Endosome-targeted versus cytosolic APEX2 proximity labeling in human HEK293T cells

APEX2 is a peroxidase that, given biotin-phenol and a brief pulse of hydrogen peroxide, biotinylates proteins within a few tens of nanometres, so that they can be pulled down with streptavidin. Here APEX2 was anchored to early endosomes with a tandem FYVE domain (2xFYVE), which binds the endosomal lipid phosphatidylinositol 3-phosphate. It was compared with APEX2 carrying a nuclear export signal (NES), which spreads through the cytosol and serves as the background reference. Both are stable monoclonal HEK293T lines with doxycycline-induced expression.

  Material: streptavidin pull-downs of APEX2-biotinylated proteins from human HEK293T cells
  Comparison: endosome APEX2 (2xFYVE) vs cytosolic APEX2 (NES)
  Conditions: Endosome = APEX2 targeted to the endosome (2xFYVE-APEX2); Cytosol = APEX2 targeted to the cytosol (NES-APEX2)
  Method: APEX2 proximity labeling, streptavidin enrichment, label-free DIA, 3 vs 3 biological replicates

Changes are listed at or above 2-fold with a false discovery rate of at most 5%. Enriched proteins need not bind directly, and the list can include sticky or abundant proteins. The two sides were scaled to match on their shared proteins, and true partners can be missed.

Of 5476 proteins tested, 76 were enriched.

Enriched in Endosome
  SLC19A2 (Thiamine transporter 1) [O60779] | 39x, 3/3 agree, q=0.02
  WDR45B (WD repeat domain phosphoinositide-interacting protein 3) [Q5MNZ6] | 20x, 3/3 agree, q=0.006
  SNX12 (Sorting nexin-12) [Q9UMY4] | 20x, 3/3 agree, q=0.0006
  SNX3 (Sorting nexin-3) [O60493] | 19x, 3/3 agree, q=0.0006
  SIDT2 (SID1 transmembrane family member 2) [Q8NBJ9] | 18x, 3/3 agree, q=0.04
  AKR7A2 (Aflatoxin B1 aldehyde reductase member 2) [O43488] | 16x, 3/3 agree, q=0.006
  CLCN3 (H(+)/Cl(-) exchange transporter 3) [P51790] | 16x, 3/3 agree, q=0.003
  ATRN (Attractin) [O75882] | 15x, 3/3 agree, q=0.005
  ECE1 (Endothelin-converting enzyme 1) [P42892] | 14x, 3/3 agree, q=0.003
  AMOT (Angiomotin) [Q4VCS5] | 12x, 3/3 agree, q=0.0001
  PACC1 (Proton-activated chloride channel) [Q9H813] | 12x, 3/3 agree, q=0.007
  ROR1 (Inactive tyrosine-protein kinase transmembrane receptor ROR1) [Q01973] | 12x, 3/3 agree, q=0.009
  CLCN5 (H(+)/Cl(-) exchange transporter 5) [P51795] | 10x, 3/3 agree, q=0.03
  ARFGEF3 (Brefeldin A-inhibited guanine nucleotide-exchange protein 3) [Q5TH69] | 10x, 2/2 agree, q=0.03
  LRP2 (Low-density lipoprotein receptor-related protein 2) [P98164] | 9.4x, 3/3 agree, q=0.04
  SORT1 (Sortilin) [Q99523] | 8.8x, 3/3 agree, q=0.009
  STX8 (Syntaxin-8) [Q9UNK0] | 8x, 3/3 agree, q=0.004
  AMOTL1 (Angiomotin-like protein 1) [Q8IY63] | 8x, 3/3 agree, q=0.0006
  ZFYVE21 (Zinc finger FYVE domain-containing protein 21) [Q9BQ24] | 6.8x, 3/3 agree, q=0.02
  VTI1B (Vesicle transport through interaction with t-SNAREs homolog 1B) [Q9UEU0] | 6.6x, 3/3 agree, q=0.006
  EEA1 (Early endosome antigen 1) [Q15075] | 6.6x, 3/3 agree, q=0.005
  APLP2 (Amyloid beta precursor like protein 2) [Q06481] | 6.5x, 3/3 agree, q=0.006
  TFRC (Transferrin receptor protein 1) [P02786] | 6.4x, 3/3 agree, q=0.003
  LNPEP (Leucyl-cystinyl aminopeptidase) [Q9UIQ6] | 6.2x, 3/3 agree, q=0.006
  SPG21 (Maspardin) [Q9NZD8] | 5.7x, 3/3 agree, q=0.01
  VPS8 (Vacuolar protein sorting-associated protein 8 homolog) [Q8N3P4] | 5.1x, 3/3 agree, q=0.01
  M6PR (Cation-dependent mannose-6-phosphate receptor) [P20645] | 4.9x, 3/3 agree, q=0.02
  STX12 (Syntaxin-12) [Q86Y82] | 4.3x, 3/3 agree, q=0.007
  SLC9A6 (Sodium/hydrogen exchanger 6) [Q92581] | 4x, 3/3 agree, q=0.02
  TSPAN3 (Tetraspanin-3) [O60637] | 3.9x, 3/3 agree, q=0.005
  LAMTOR1 (Ragulator complex protein LAMTOR1) [Q6IAA8] | 3.9x, 3/3 agree, q=0.04
  HGS (Hepatocyte growth factor-regulated tyrosine kinase substrate) [O14964] | 3.8x, 3/3 agree, q=0.009
  PTPN23 (Tyrosine-protein phosphatase non-receptor type 23) [Q9H3S7] | 3.6x, 3/3 agree, q=0.009
  RAB4A (Ras-related protein Rab-4A) [P20338] | 3.6x, 3/3 agree, q=0.003
  RPS6KC1 (Ribosomal protein S6 kinase delta-1) [Q96S38] | 3.4x, 3/3 agree, q=0.006
  NISCH (Nischarin) [Q9Y2I1] | 3.4x, 3/3 agree, q=0.006
  ZFYVE9 (Zinc finger FYVE domain-containing protein 9) [O95405] | 3.4x, 3/3 agree, q=0.009
  RBSN (Rabenosyn-5) [Q9H1K0] | 3.3x, 3/3 agree, q=0.006
  WASHC2A (WASH complex subunit 2A) [Q641Q2] | 3.2x, 3/3 agree, q=0.003
  AP1AR (AP-1 complex-associated regulatory protein) [Q63HQ0] | 3.1x, 3/3 agree, q=0.04
  RAB7A (Ras-related protein Rab-7a) [P51149] | 3.1x, 3/3 agree, q=0.03
  SLC38A2 (Sodium-coupled neutral amino acid symporter 2) [Q96QD8] | 3x, 3/3 agree, q=0.01
  EHD3 (EH domain-containing protein 3) [Q9NZN3] | 3x, 3/3 agree, q=0.02
  SNX27 (Sorting nexin-27) [Q96L92] | 2.9x, 3/3 agree, q=0.02
  RAB14 (Ras-related protein Rab-14) [P61106] | 2.9x, 3/3 agree, q=0.009
  TMEM30A (Cell cycle control protein 50A) [Q9NV96] | 2.9x, 3/3 agree, q=0.05
  PI4K2A (Phosphatidylinositol 4-kinase type 2-alpha) [Q9BTU6] | 2.9x, 3/3 agree, q=0.02
  SLC6A15 (Sodium-dependent neutral amino acid transporter B(0)AT2) [Q9H2J7] | 2.9x, 3/3 agree, q=0.02
  KLHL13 (Kelch-like protein 13) [Q9P2N7] | 2.8x, 3/3 agree, q=0.03
  LAMP1 (Lysosome-associated membrane glycoprotein 1) [P11279] | 2.8x, 3/3 agree, q=0.04
  ZFYVE16 (Zinc finger FYVE domain-containing protein 16) [Q7Z3T8] | 2.8x, 3/3 agree, q=0.01
  DENND11 (DENN domain-containing protein 11) [A4D1U4] | 2.8x, 3/3 agree, q=0.02
  SNX29 (Sorting nexin-29) [Q8TEQ0] | 2.8x, 3/3 agree, q=0.01
  RAB11FIP5 (Rab11 family-interacting protein 5) [Q9BXF6] | 2.7x, 3/3 agree, q=0.01
  VPS45 (Vacuolar protein sorting-associated protein 45) [Q9NRW7] | 2.7x, 3/3 agree, q=0.006
  STX7 (Syntaxin-7) [O15400] | 2.7x, 3/3 agree, q=0.03
  ATP11C (Phospholipid-transporting ATPase IG) [Q8NB49] | 2.7x, 3/3 agree, q=0.03
  DENND6A (Protein DENND6A) [Q8IWF6] | 2.7x, 3/3 agree, q=0.03
  TMEM106B (Transmembrane protein 106B) [Q9NUM4] | 2.6x, 3/3 agree, q=0.05
  GGA3 (ADP-ribosylation factor-binding protein GGA3) [Q9NZ52] | 2.6x, 3/3 agree, q=0.02
  RAB5B (Ras-related protein Rab-5B) [P61020] | 2.6x, 3/3 agree, q=0.02
  ANKFY1 (Rabankyrin-5) [Q9P2R3] | 2.5x, 3/3 agree, q=0.02
  VPS11 (Vacuolar protein sorting-associated protein 11 homolog) [Q9H270] | 2.4x, 3/3 agree, q=0.01
  ATP7B (Copper-transporting ATPase 2) [P35670] | 2.4x, 3/3 agree, q=0.01
  SGK3 (Serine/threonine-protein kinase Sgk3) [Q96BR1] | 2.4x, 3/3 agree, q=0.04
  VAMP7 (Vesicle-associated membrane protein 7) [P51809] | 2.3x, 3/3 agree, q=0.03
  RUFY2 (RUN and FYVE domain-containing protein 2) [Q8WXA3] | 2.2x, 3/3 agree, q=0.02
  FKBP15 (FK506-binding protein 15) [Q5T1M5] | 2.2x, 3/3 agree, q=0.009
  VPS18 (Vacuolar protein sorting-associated protein 18 homolog) [Q9P253] | 2.2x, 3/3 agree, q=0.009
  VPS26B (Vacuolar protein sorting-associated protein 26B) [Q4G0F5] | 2.2x, 3/3 agree, q=0.009
  SLC7A1 (High affinity cationic amino acid transporter 1) [P30825] | 2.1x, 3/3 agree, q=0.04
  ARL13B (ADP-ribosylation factor-like protein 13B) [Q3SXY8] | 2.1x, 3/3 agree, q=0.03
  PALS1 (Protein PALS1) [Q8N3R9] | 2.1x, 3/3 agree, q=0.03
  RAB5C (Ras-related protein Rab-5C) [P51148] | 2x, 3/3 agree, q=0.03
  ATG9A (Autophagy-related protein 9A) [Q7Z3C6] | 2x, 3/3 agree, q=0.01
  AXIN1 (Axin-1) [O15169] | 2x, 3/3 agree, q=0.03

Many of the enriched proteins belong to the endosomal machinery. These include the PI3P-binding sorting nexins SNX3 and SNX12, the FYVE-domain proteins EEA1 and ZFYVE21, the endosomal SNAREs STX8 and VTI1B, and recycling cargoes such as TFRC, M6PR and SORT1. Proximity labeling reports what lies near the bait, not stable binding, and an overexpressed FYVE domain may itself compete with endogenous PI3P-binding proteins.